Mus musculus Pan3 (PAN2-PAN3 deadenylation complex subunit Pan3)

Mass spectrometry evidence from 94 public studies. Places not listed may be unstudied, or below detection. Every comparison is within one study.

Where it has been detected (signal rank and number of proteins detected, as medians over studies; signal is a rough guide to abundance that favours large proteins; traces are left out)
- N9 microglia  #1800 of 6300 (1 study)
- activated splenocytes  #1700 of 5000 (1 study)
- late 2-cell embryo  #1800 of 5200 (2 studies, 1600 to 2000)
- cancer-associated fibroblasts  #2000 of 5500 (1 study)
- oocytes and preimplantation embryos  #1500 of 2600 (1 study)
- hematopoietic progenitor cells  #2400 of 6600 (1 study)
- late 1-cell embryo  #2200 of 5200 (2 studies, 2100 to 2300)
- primary neurons  #3000 of 9200 (1 study)
- glomeruli  #3200 of 9700 (1 study)
- MII oocytes  #2500 of 5200 (2 studies, 2400 to 2500)
- MH22a cells  #2900 of 6300 (1 study)
- full-grown oocytes  #2400 of 4200 (1 study)
- natural killer cells  #2600 of 4600 (1 study)
- blood progenitor cells  #3500 of 8300 (1 study)
- podocytes  #3400 of 7400 (1 study)
- Th17 cells  #3100 of 6000 (1 study)
- CD4+ T cells  #3200 of 6600 (4 studies, 2400 to 3900)
- naive CD4+ T cells  #2700 of 4500 (1 study)
- MIN6 cells  #3700 of 8300 (1 study)
- oocytes  #2500 of 3700 (3 studies, 2500 to 3900)
- blood myeloid cells  #3200 of 6000 (1 study)
- activated B cells  #3800 of 7800 (2 studies, 2900 to 4600)
- liver sinusoidal endothelial cells  #3400 of 6500 (1 study)
- mast cells  #3500 of 6600 (1 study)
- bone marrow inflammatory monocytes  #3500 of 6700 (1 study)
- cortical astrocytes  #3500 of 6500 (1 study)
- AML cells  #3300 of 5600 (1 study)
- T cells  #3700 of 6800 (2 studies, 2300 to 5000)
- B cells  #3700 of 6800 (2 studies, 3500 to 3900)
- activated CD4+ T cells  #3100 of 4800 (1 study)
- NSC-34 cells  #3600 of 6300 (1 study)
- embryonic stem cells  #3800 of 7200 (2 studies, 2700 to 5000)
- Th2 cells  #3900 of 7200 (2 studies, 3200 to 4500)
- mIMCD3 cells  #3400 of 5500 (1 study)
- preosteoclasts  #3400 of 5600 (1 study)
- lymph node T cells  #3900 of 7000 (1 study)
- marginal zone B cells  #3300 of 4900 (1 study)
- splenic marginal zone B cells  #3300 of 4900 (1 study)
- spleen B cells  #3600 of 5900 (2 studies, 3500 to 3700)
- B16-F10 cells  #4000 of 7400 (1 study)
- cerebellum  #3500 of 5500 (1 study)
- colon epithelial cells  #4200 of 7300 (2 studies, 3700 to 4700)
- kidney glomerulus  #4600 of 8800 (1 study)
- thymus  #4400 of 7900 (2 studies, 4200 to 4500)
- mini-oocytes  #3900 of 6000 (1 study)
- ML-1 cells  #4200 of 7100 (1 study)
- hepatoma cells  #4700 of 8600 (1 study)
- spinal cord macrophages  #4600 of 8400 (1 study)
- cultured microglia  #4300 of 7000 (1 study)
- embryo head  #4400 of 7400 (1 study)
- CD8+ T cells  #4300 of 6900 (6 studies, 3300 to 5100)
- hippocampus  #4800 of 8400 (1 study)
- MutuDC cells  #4200 of 6400 (1 study)
- peritoneal macrophages  #4400 of 6800 (1 study)
- embryonic fibroblasts  #4800 of 8300 (4 studies, 2400 to 5100)
- IMG microglial cells  #4700 of 7700 (2 studies, 4600 to 4700)
- lung  #4900 of 8500 (4 studies, 3100 to 5700)
- microglia  #4600 of 7200 (2 studies, 4500 to 4600)
- Hepa 1-6 cells  #4800 of 7800 (1 study)
- lung fibroblasts  #4800 of 7100 (1 study)
- bone marrow-derived macrophages  #5200 of 8000 (2 studies, 5100 to 5200)
- pancreatic cancer cells  #4900 of 7100 (1 study)
- spleen  #5300 of 8300 (1 study)
- brain  #5700 of 9700 (2 studies, 5200 to 6200)
- cerebral cortex  #5400 of 8600 (1 study)
- ovary  #5300 of 7900 (1 study)
- posterior presomitic mesoderm  #5200 of 7800 (1 study)
- anterior presomitic mesoderm  #5300 of 7800 (1 study)
- somites  #5400 of 7800 (1 study)
- cortical neurons  #6000 of 8600 (1 study)

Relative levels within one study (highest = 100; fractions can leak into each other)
- late 2-cell embryo 100, late 1-cell embryo 87, 4-cell embryo 86, 8-cell embryo 77, down to blastocyst 42

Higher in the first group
- TLR9 ligand added vs none, in wild-type B cells stimulated with anti-IgM and anti-CD40 [splenic CD23+ B cells from mice, purified and stimulated in vitro]: 1.4x (n=4)
- TLR9 ligand added vs none, in Rock1 knockout B cells stimulated with anti-IgM and anti-CD40 [splenic CD23+ B cells from mice, purified and stimulated in vitro]: 1.4x (n=4)
- FOXO inhibitor vs none, both with L-carnitine under mTOR inhibitor for 5 days [single pre-implantation mouse embryos]: 1.9x (n=5)
- postnatal day 15 vs day 10 [oocytes isolated from mouse ovaries]: 1.6x (n=6)
- Ube2h conditional knockout (Vav1-Cre) vs wild type [sorted blood reticulocytes of mice]: 2x (n=3)
- Maea conditional knockout (Vav1-Cre) vs wild type [sorted blood reticulocytes of mice]: 1.9x (n=2)
- round spermatids vs late diplotene spermatocytes [sorted male germ cells from mouse testis]: 5.1x (n=3)
- zygotene vs leptotene spermatocytes [sorted male germ cells from mouse testis]: 2.2x (n=3)

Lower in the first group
- activated vs naive [primary B cells from mouse lymph nodes]: 2.2x (n=3)
- LPS and IL-4 (24 h) vs naive [CD19+ B cells sorted from lymph nodes of adult C57BL/6 mice]: 1.6x (n=3)
- anti-IgM (40 h) vs naive [B cells purified from lymph nodes of adult C57BL/6 mice]: 1.7x (n=3)
- anti-IgM + anti-CD40 (40 h) vs naive [B cells purified from lymph nodes of adult C57BL/6 mice]: 1.5x (n=3)
- anti-IgM + anti-CD40 + IL-4 (40 h) vs naive [B cells purified from lymph nodes of adult C57BL/6 mice]: 1.9x (n=3)
- anti-IgM + IL-4 (40 h) vs naive [B cells purified from lymph nodes of adult C57BL/6 mice]: 1.5x (n=3)
- wild-type C. rodentium-attached cells (6 dpi) vs uninfected [EpCAM+ colonic epithelial cells sorted from distal colon of C57BL/6 mice]: 1.3x (n=3)
- CRM12 C. rodentium-attached cells (6 dpi) vs uninfected [EpCAM+ colonic epithelial cells sorted from distal colon of C57BL/6 mice]: 1.3x (n=3)
- cycloheximide (12 h) vs untreated (12 h) [cultured early preimplantation embryos of mice]: 2.2x (n=2)
- 4 weeks vs 1 week of age [kidney of C57BL/6J mice]: 1.7x (n=10)
- Ndufs4 knockout vs non-targeting control [allograft tumors of mouse melanoma cells grown in C57BL/6 mice]: 1.5x (n=4)
- 4F mini-oocytes (day 21) vs in vivo fully grown oocytes [oocyte-like cells (mini-oocytes) induced in culture from mouse embryonic stem cells vs fully grown oocytes collected from ovaries of mice]: 2.6x (n=3)
- 8F mini-oocytes (day 21) vs in vivo fully grown oocytes [oocyte-like cells (mini-oocytes) induced in culture from mouse embryonic stem cells vs fully grown oocytes collected from ovaries of mice]: 2x (n=3)

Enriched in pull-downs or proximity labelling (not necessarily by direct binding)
- Homer1 intrabody-TurboID vs control TurboID [biotinylated proteins captured from hippocampal CA1 pyramidal neurons of mice]: 4.7x (n=4)
- TurboID-TTP pull-down vs TurboID alone, both after LPS for 4 h [streptavidin pull-downs of biotinylated proteins from mouse RAW264.7 macrophage cells expressing TurboID]: 2.8x (n=3)

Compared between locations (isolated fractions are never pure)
- lung vs liver, ZT10 [Mus musculus nuclear extract]: 4.5x higher (n=3)

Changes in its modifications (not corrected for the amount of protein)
- S354 phosphorylation (Q640Q5): quizartinib (24 h) vs untreated [mouse Ba/F3 cells expressing FLT3-ITD with the insertion in the juxtamembrane domain]: 1.9x higher (n=4)
- S354 phosphorylation (Q640Q5): day 3 vs day 1 after plating, Erk1 R84H [mouse NIH3T3 cell clones stably expressing human Erk1]: 2.8x lower (n=3)
- T350 phosphorylation (Q640Q5): JAK2 V617F vs wild-type JAK2, both untreated [mouse Ba/F3 pro-B cells expressing JAK2]: 2x lower (n=4)
- T350 phosphorylation (Q640Q5): EPO vs untreated, wild-type JAK2 [mouse Ba/F3 pro-B cells expressing JAK2]: 2.3x lower (n=4)
- T350 phosphorylation (Q640Q5): MEK inhibitor vs DMSO [mouse Ba/F3 pro-B cells expressing JAK2 V617F]: 1.7x lower (n=4)
- T350 phosphorylation (Q640Q5): quizartinib (24 h) vs untreated [mouse Ba/F3 cells expressing FLT3-ITD with the insertion in the juxtamembrane domain]: 1.9x higher (n=4)